# LOC100069299, adenosylhomocysteinase in Equus caballus

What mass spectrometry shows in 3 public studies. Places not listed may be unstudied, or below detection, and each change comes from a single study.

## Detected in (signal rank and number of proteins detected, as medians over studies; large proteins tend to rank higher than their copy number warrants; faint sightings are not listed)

  yolk sac fluid | no. 66 of 660 (1 study)
  seminal plasma | no. 74 of 550 (1 study)
  synovial fluid | no. 240 of 670 (1 study)
  uterine fluid | no. 250 of 360 (1 study)